Title: Protein abundance in a mouse hepatoma cell line [1-277 of 8604]

Cultured mouse hepatoma cells were lysed and their proteins measured by data-independent acquisition mass spectrometry. The work comes from a study of paraoxonase-1 (PON1), a liver-specific enzyme that the authors report limits lactic acid production by promoting VHL-mediated degradation of HIF-1α. The cells were analysed as two sample sets, which are pooled here to describe the cell line as a whole.

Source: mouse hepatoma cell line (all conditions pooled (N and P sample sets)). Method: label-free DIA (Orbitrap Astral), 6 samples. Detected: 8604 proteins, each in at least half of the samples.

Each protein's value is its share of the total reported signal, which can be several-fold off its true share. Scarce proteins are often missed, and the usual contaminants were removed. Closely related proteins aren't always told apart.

Actin, cytoplasmic 1 (Actb): 18000 ppm; Histone H1.4 (H1-4): 16000 ppm; Histone H4 (H4c1): 11000 ppm; Glyceraldehyde-3-phosphate dehydrogenase (Gapdh): 9700 ppm; ATP synthase F(1) complex catalytic subunit beta, mitochondrial (Atp5f1b): 9000 ppm; Malate dehydrogenase, mitochondrial (Mdh2): 8300 ppm; ATP synthase F(1) complex subunit alpha, mitochondrial (Atp5f1a): 7500 ppm; Keratin, type I cytoskeletal 18 (Krt18): 6800 ppm; Nucleolin (Ncl): 5700 ppm; Heat shock protein HSP 90-beta (Hsp90ab1): 5700 ppm; 14-3-3 protein zeta/delta (Ywhaz): 5600 ppm; Calreticulin (Calr): 5500 ppm; 60 kDa heat shock protein, mitochondrial (Hspd1): 5300 ppm; Heterogeneous nuclear ribonucleoproteins A2/B1 (Hnrnpa2b1): 5200 ppm; Thymosin beta-10 (Tmsb10): 4700 ppm; Endoplasmic reticulum chaperone BiP (Hspa5): 4700 ppm; Heat shock cognate 71 kDa protein (Hspa8): 4500 ppm; Large ribosomal subunit protein P2 (Rplp2): 4300 ppm; Protein disulfide-isomerase A3 (Pdia3): 4300 ppm; Heterogeneous nuclear ribonucleoprotein A/B (Hnrnpab): 4300 ppm; Large ribosomal subunit protein uL11 (Rpl12): 4300 ppm.
Vimentin (Vim): 4200 ppm; Stress-70 protein, mitochondrial (Hspa9): 4100 ppm; Keratin, type II cytoskeletal 8 (Krt8): 3900 ppm; Histone H2AX (H2ax): 3900 ppm; Peroxiredoxin-1 (Prdx1): 3800 ppm; Small ribosomal subunit protein eS25 (Rps25): 3800 ppm; Non-selective voltage-gated ion channel VDAC2 (Vdac2): 3700 ppm; Citrate synthase, mitochondrial (Cs): 3700 ppm; Solute carrier family 25 member 3 (Slc25a3): 3600 ppm; Histone H1.5 (H1-5): 3500 ppm; Heterogeneous nuclear ribonucleoprotein A3 (Hnrnpa3): 3400 ppm; Aldehyde dehydrogenase, mitochondrial (Aldh2): 3200 ppm; 10 kDa heat shock protein, mitochondrial (Hspe1): 2900 ppm; AHNAK nucleoprotein (desmoyokin) (Ahnak): 2900 ppm; Tubulin beta-5 chain (Tubb5): 2900 ppm; Heterogeneous nuclear ribonucleoprotein A1 (Hnrnpa1): 2900 ppm; Prosaposin (Psap): 2900 ppm; Histone H1.2 (H1-2): 2800 ppm; Cytochrome c oxidase subunit 5B, mitochondrial (Cox5b): 2800 ppm; Keratin, type II cytoskeletal 7 (Krt7): 2800 ppm; Prelamin-A/C (Lmna): 2700 ppm.
Profilin-1 (Pfn1): 2700 ppm; Peptidyl-prolyl cis-trans isomerase A (Ppia): 2700 ppm; Fructose-bisphosphate aldolase A (Aldoa): 2600 ppm; Guanine nucleotide-binding protein G(i) subunit alpha-2 (Gnai2): 2500 ppm; Small ribosomal subunit protein uS11 (Rps14): 2500 ppm; Cofilin-1 (Cfl1): 2500 ppm; Alpha-enolase (Eno1): 2500 ppm; Histone H2A.Z (H2az1/H2az2): 2500 ppm; Reticulon-4 (Rtn4): 2400 ppm; Peroxiredoxin-6 (Prdx6): 2300 ppm; Macrophage migration inhibitory factor (Mif): 2300 ppm; Protein disulfide-isomerase A6 (Pdia6): 2300 ppm; Isocitrate dehydrogenase [NADP], mitochondrial (Idh2): 2200 ppm; Transgelin-2 (Tagln2): 2200 ppm; Small ribosomal subunit protein eS19 (Rps19): 2200 ppm; Serine/arginine-rich splicing factor 1 (Srsf1): 2100 ppm; Lamina-associated polypeptide 2, isoforms alpha/zeta (Tmpo): 2100 ppm; Pyruvate kinase PKM (Pkm): 2000 ppm; High mobility group protein B1 (Hmgb1): 2000 ppm; Heterogeneous nuclear ribonucleoprotein U (Hnrnpu): 2000 ppm; Heterogeneous nuclear ribonucleoprotein D0 (Hnrnpd): 2000 ppm.
Large ribosomal subunit protein uL24 (Rpl26): 2000 ppm; Prohibitin-2 (Phb2): 1900 ppm; Annexin A2 (Anxa2): 1900 ppm; Poly(rC)-binding protein 1 (Pcbp1): 1900 ppm; Small ribosomal subunit protein eS12 (Rps12): 1900 ppm; Non-selective voltage-gated ion channel VDAC1 (Vdac1): 1900 ppm; Prohibitin 1 (Phb1): 1800 ppm; Endoplasmin (Hsp90b1): 1800 ppm; NHP2-like protein 1 (Snu13): 1800 ppm; Ubiquitin-ribosomal protein eS31 fusion protein (Rps27a): 1800 ppm; Aspartate aminotransferase, mitochondrial (Got2): 1800 ppm; Small ribosomal subunit protein uS2 (Rpsa): 1800 ppm; Small ribosomal subunit protein uS13 (Rps18): 1700 ppm; Serine hydroxymethyltransferase, mitochondrial (Shmt2): 1700 ppm; Cytochrome c oxidase subunit 4 isoform 1, mitochondrial (Cox4i1): 1700 ppm; Superoxide dismutase [Cu-Zn] (Sod1): 1700 ppm; Large ribosomal subunit protein eL22 (Rpl22): 1700 ppm; CD63 antigen (Cd63): 1700 ppm; Sodium/potassium-transporting ATPase subunit alpha-1 (Atp1a1): 1700 ppm; Galectin-1 (Lgals1): 1700 ppm; Calumenin (Calu): 1600 ppm.
Tetraspanin-8 (Tspan8): 1600 ppm; Apoptosis-inducing factor 1, mitochondrial (Aifm1): 1600 ppm; Leucine-rich repeat-containing protein 59 (Lrrc59): 1600 ppm; Small ubiquitin-related modifier 2 (Sumo2): 1600 ppm; ADP/ATP translocase 2 (Slc25a5): 1600 ppm; Isocitrate dehydrogenase [NAD] subunit alpha, mitochondrial (Idh3a): 1600 ppm; Transitional endoplasmic reticulum ATPase (Vcp): 1600 ppm; Protein disulfide-isomerase (P4hb): 1600 ppm; Alpha-actinin-4 (Actn4): 1600 ppm; Transforming protein RhoA (Rhoa): 1600 ppm; RNA-binding protein FUS (Fus): 1500 ppm; Nucleoside diphosphate kinase A (Nme1): 1500 ppm; Serine/arginine-rich splicing factor 7 (Srsf7): 1500 ppm; Stress-induced-phosphoprotein 1 (Stip1): 1500 ppm; Heterogeneous nuclear ribonucleoprotein K (Hnrnpk): 1500 ppm; Keratin, type I cytoskeletal 19 (Krt19): 1500 ppm; Epoxide hydrolase 1 (Ephx1): 1500 ppm; Heterogeneous nuclear ribonucleoprotein M (Hnrnpm): 1500 ppm; Protein transport protein Sec61 subunit beta (Sec61b): 1500 ppm; Poly(rC)-binding protein 2 (Pcbp2): 1400 ppm; Vesicle-associated membrane protein-associated protein B (Vapb): 1400 ppm.
Lamin-B1 (Lmnb1): 1400 ppm; Serine/arginine-rich splicing factor 3 (Srsf3): 1400 ppm; Rho GDP-dissociation inhibitor 1 (Arhgdia): 1400 ppm; Tropomyosin alpha-1 chain (Tpm1): 1400 ppm; Calnexin (Canx): 1400 ppm; Translocon-associated protein subunit alpha (Ssr1): 1400 ppm; Large ribosomal subunit protein eL13 (Rpl13): 1400 ppm; NADH-cytochrome b5 reductase 3 (Cyb5r3): 1400 ppm; Guanine nucleotide-binding protein G(I)/G(S)/G(T) subunit beta-2 (Gnb2): 1300 ppm; Small ribosomal subunit protein eS10 (Rps10): 1300 ppm; Large ribosomal subunit protein eL8 (Rpl7a): 1300 ppm; ATP synthase peripheral stalk subunit d, mitochondrial (Atp5pd): 1300 ppm; Pituitary tumor-transforming gene 1 protein-interacting protein (Pttg1ip): 1300 ppm; Keratin, type I cytoskeletal 20 (Krt20): 1300 ppm; Large ribosomal subunit protein uL10 (Rplp0): 1300 ppm; Ras-related protein Rab-14 (Rab14): 1300 ppm; Prostaglandin E synthase 3 (Ptges3): 1300 ppm; Elongation factor 2 (Eef2): 1300 ppm; Heterogeneous nuclear ribonucleoprotein F (Hnrnpf): 1200 ppm; Probable ATP-dependent RNA helicase DDX17 (Ddx17): 1200 ppm; Heterogeneous nuclear ribonucleoprotein H (Hnrnph1): 1200 ppm.
Dolichyl-diphosphooligosaccharide--protein glycosyltransferase subunit 1 (Rpn1): 1200 ppm; LIM and SH3 domain protein 1 (Lasp1): 1200 ppm; Annexin A3 (Anxa3): 1200 ppm; Tubulin alpha-1C chain (Tuba1c): 1200 ppm; Adenosine 5'-monophosphoramidase HINT1 (Hint1): 1200 ppm; Persulfide dioxygenase ETHE1, mitochondrial (Ethe1): 1200 ppm; Proliferation-associated protein 2G4 (Pa2g4): 1200 ppm; Peptidyl-prolyl cis-trans isomerase FKBP1A (Fkbp1a): 1200 ppm; Large ribosomal subunit protein uL1 (Rpl10a): 1200 ppm; Small ribosomal subunit protein RACK1 (Rack1): 1200 ppm; Small ribosomal subunit protein uS4 (Rps9): 1200 ppm; GTP-binding nuclear protein Ran (Ran): 1100 ppm; Glutamate dehydrogenase 1, mitochondrial (Glud1): 1100 ppm; Cytochrome c oxidase subunit NDUFA4 (Ndufa4): 1100 ppm; ATP synthase F(1) complex subunit gamma, mitochondrial (Atp5f1c): 1100 ppm; Small ribosomal subunit protein uS3 (Rps3): 1100 ppm; Probable ATP-dependent RNA helicase DDX5 (Ddx5): 1100 ppm; 14-3-3 protein epsilon (Ywhae): 1100 ppm; Pyruvate dehydrogenase E1 component subunit alpha, somatic form, mitochondrial (Pdha1): 1100 ppm; 3-ketoacyl-CoA thiolase, mitochondrial (Acaa2): 1100 ppm; Mesencephalic astrocyte-derived neurotrophic factor (Manf): 1100 ppm.
Presequence protease, mitochondrial (Pitrm1): 1100 ppm; Filamin-A (Flna): 1100 ppm; D-3-phosphoglycerate dehydrogenase (Phgdh): 1100 ppm; Dihydrolipoyllysine-residue succinyltransferase component of 2-oxoglutarate dehydrogenase complex, mitochondrial (Dlst): 1100 ppm; Myosin light polypeptide 6 (Myl6): 1000 ppm; Ras-related protein Rap-1b (Rap1b): 1000 ppm; Succinate--CoA ligase [GDP-forming] subunit beta, mitochondrial (Suclg2): 1000 ppm; Ras-related protein Rab-7a (Rab7a): 1000 ppm; Heat shock protein HSP 90-alpha (Hsp90aa1): 1000 ppm; Acidic leucine-rich nuclear phosphoprotein 32 family member A (Anp32a): 1000 ppm; RNA-binding motif protein, X chromosome (Rbmx): 990 ppm; Histone H2B type 3-B (H2bc26/H2bu2): 980 ppm; Peptidyl-prolyl cis-trans isomerase B (Ppib): 970 ppm; Delta-aminolevulinic acid dehydratase (Alad): 970 ppm; Hexokinase-2 (Hk2): 960 ppm; Large ribosomal subunit protein uL13 (Rpl13a): 950 ppm; NADPH--cytochrome P450 reductase (Por): 950 ppm; Spectrin alpha chain, non-erythrocytic 1 (Sptan1): 950 ppm; Large ribosomal subunit protein uL18 (Rpl5): 940 ppm; Spectrin beta chain, non-erythrocytic 1 (Sptbn1): 920 ppm; ATP synthase peripheral stalk subunit OSCP, mitochondrial (Atp5po): 910 ppm.
ADP-ribosylation factor 5 (Arf5): 900 ppm; Triosephosphate isomerase (Tpi1): 900 ppm; Hydroxyacyl-coenzyme A dehydrogenase, mitochondrial (Hadh): 900 ppm; Ras-related protein Rab-1B (Rab1b): 900 ppm; L-lactate dehydrogenase A chain (Ldha): 890 ppm; ELAV-like protein 1 (Elavl1): 890 ppm; Complement component 1 Q subcomponent-binding protein, mitochondrial (C1qbp): 890 ppm; Thioredoxin-like protein 1 (Txnl1): 890 ppm; Fibronectin (Fn1): 890 ppm; Large ribosomal subunit protein eL6 (Rpl6): 880 ppm; Heterogeneous nuclear ribonucleoprotein L (Hnrnpl): 880 ppm; Vesicle-associated membrane protein-associated protein A (Vapa): 880 ppm; Small ribosomal subunit protein eS6 (Rps6): 870 ppm; Annexin A5 (Anxa5): 870 ppm; Proteasome subunit alpha type-1 (Psma1): 870 ppm; Protein disulfide-isomerase A4 (Pdia4): 860 ppm; Elongation factor 1-alpha 1 (Eef1a1): 850 ppm; Short-chain specific acyl-CoA dehydrogenase, mitochondrial (Acads): 850 ppm; Core histone macro-H2A.1 (Macroh2a1): 850 ppm; Small nuclear ribonucleoprotein Sm D2 (Snrpd2): 850 ppm; Staphylococcal nuclease domain-containing protein 1 (Snd1): 850 ppm.
rRNA 2'-O-methyltransferase fibrillarin (Fbl): 850 ppm; Sarcoplasmic/endoplasmic reticulum calcium ATPase 2 (Atp2a2): 850 ppm; Acidic leucine-rich nuclear phosphoprotein 32 family member B (Anp32b): 840 ppm; Synaptic vesicle membrane protein VAT-1 homolog (Vat1): 840 ppm; Heat shock protein 75 kDa, mitochondrial (Trap1): 840 ppm; Phosphatidylethanolamine-binding protein 1 (Pebp1): 830 ppm; Ras-related protein Rab-11B (Rab11b): 820 ppm; Ras GTPase-activating-like protein IQGAP1 (Iqgap1): 820 ppm; Eukaryotic initiation factor 4A-I (Eif4a1): 820 ppm; Coxsackievirus and adenovirus receptor homolog (Cxadr): 820 ppm; Large ribosomal subunit protein bL12m (Mrpl12): 810 ppm; Destrin (Dstn): 810 ppm; Bifunctional purine biosynthesis protein ATIC (Atic): 800 ppm; Basal cell adhesion molecule (Bcam): 800 ppm; Plectin (Plec): 800 ppm; Large ribosomal subunit protein uL14 (Rpl23): 800 ppm; Long-chain specific acyl-CoA dehydrogenase, mitochondrial (Acadl): 800 ppm; Medium-chain specific acyl-CoA dehydrogenase, mitochondrial (Acadm): 800 ppm; Signal peptide peptidase (Hm13): 790 ppm; T-complex protein 1 subunit delta (Cct4): 790 ppm; Ras-related C3 botulinum toxin substrate 1 (Rac1): 790 ppm.
Far upstream element-binding protein 2 (Khsrp): 790 ppm; Pyrethroid hydrolase Ces2e (Ces2e): 780 ppm; T-complex protein 1 subunit beta (Cct2): 780 ppm; Myeloid-associated differentiation marker (Myadm): 770 ppm; Splicing factor U2AF 35 kDa subunit (U2af1): 770 ppm; Nuclear pore complex protein Nup93 (Nup93): 760 ppm; Vesicular integral-membrane protein VIP36 (Lman2): 760 ppm; Sorbin and SH3 domain-containing protein 2 (Sorbs2): 760 ppm; Tubulin beta-4B chain (Tubb4b): 750 ppm; Electron transfer flavoprotein subunit beta (Etfb): 750 ppm; Large ribosomal subunit protein eL24 (Rpl24): 750 ppm; 3-hydroxyacyl-CoA dehydrogenase type-2 (Hsd17b10): 740 ppm; NFU1 iron-sulfur cluster scaffold homolog, mitochondrial (Nfu1): 740 ppm; Myosin regulatory light chain 12B (Myl12b): 730 ppm; Succinate--CoA ligase [ADP/GDP-forming] subunit alpha, mitochondrial (Suclg1): 730 ppm; Glutathione S-transferase omega-1 (Gsto1): 730 ppm; Thioredoxin-dependent peroxide reductase, mitochondrial (Prdx3): 730 ppm; ATP synthase F(0) complex subunit f, mitochondrial (Atp5mf): 730 ppm; ATP synthase F(0) complex subunit e, mitochondrial (Atp5me): 730 ppm; Hypoxia up-regulated protein 1 (Hyou1): 730 ppm; Myb-binding protein 1A (Mybbp1a): 720 ppm.
ATP-dependent RNA helicase A (Dhx9): 720 ppm; Cytochrome c, somatic (Cycs): 720 ppm; Protein-arginine deiminase type-4 (Padi4): 710 ppm; Fumarate hydratase, mitochondrial (Fh): 710 ppm; Proliferating cell nuclear antigen (Pcna): 710 ppm; Cytochrome b-c1 complex subunit Rieske, mitochondrial (Uqcrfs1): 710 ppm; Myosin-9 (Myh9): 710 ppm; Sterol carrier protein 2 (Scp2): 710 ppm; Heterogeneous nuclear ribonucleoproteins C1/C2 (Hnrnpc): 710 ppm; S-phase kinase-associated protein 1 (Skp1): 710 ppm; Beta-enolase (Eno3): 710 ppm; Mitochondrial adenyl nucleotide antiporter SLC25A24 (Slc25a24): 700 ppm; Delta(14)-sterol reductase LBR (Lbr): 700 ppm; Myoferlin (Myof): 700 ppm; Electron transfer flavoprotein subunit alpha, mitochondrial (Etfa): 700 ppm; SAP domain-containing ribonucleoprotein (Sarnp): 690 ppm; Actin-related protein 2 (Actr2): 690 ppm; Nascent polypeptide-associated complex subunit alpha, muscle-specific form (Naca): 690 ppm; Large ribosomal subunit protein eL36 (Rpl36): 680 ppm; Phosphoglycerate kinase 1 (Pgk1): 680 ppm; Aconitate hydratase, mitochondrial (Aco2): 680 ppm.
Thioredoxin domain-containing protein 5 (Txndc5): 680 ppm; Adenylate kinase 2, mitochondrial (Ak2): 670 ppm; T-complex protein 1 subunit gamma (Cct3): 670 ppm; Tropomyosin alpha-4 chain (Tpm4): 670 ppm; Large ribosomal subunit protein eL18 (Rpl18): 670 ppm; Nucleolar RNA helicase 2 (Ddx21): 660 ppm; Y-box-binding protein 1 (Ybx1): 660 ppm; 14-3-3 protein gamma (Ywhag): 660 ppm; Y-box-binding protein 3 (Ybx3): 660 ppm; Large ribosomal subunit protein eL34 (Rpl34): 660 ppm; Enoyl-CoA delta isomerase 1, mitochondrial (Eci1): 650 ppm; Spliceosome RNA helicase Ddx39b (Ddx39b): 650 ppm; 26S proteasome regulatory subunit 4 (Psmc1): 650 ppm; Histone H2B (Hist1h2bj): 650 ppm; Protein canopy homolog 2 (Cnpy2): 650 ppm; Small ribosomal subunit protein eS1 (Rps3a): 650 ppm; Transmembrane protein 43 (Tmem43): 650 ppm; Treacle protein (Tcof1): 640 ppm; Polyadenylate-binding protein 1 (Pabpc1): 640 ppm; Deoxyuridine 5'-triphosphate nucleotidohydrolase (Dut): 640 ppm; 14-3-3 protein beta/alpha (Ywhab): 640 ppm.
Lysosome-associated membrane glycoprotein 1 (Lamp1): 640 ppm; Splicing factor U2AF 65 kDa subunit (U2af2): 640 ppm; Large ribosomal subunit protein uL30 (Rpl7): 640 ppm; Pre-mRNA-processing factor 19 (Prpf19): 630 ppm.

The most abundant proteins are those expected of a proliferating cultured line: cytoplasmic actin, linker and core histones, glycolytic enzymes such as GAPDH, and mitochondrial ATP synthase subunits and chaperones. Keratins 8 and 18, the simple-epithelium keratin pair typical of hepatocytes, rank high alongside vimentin.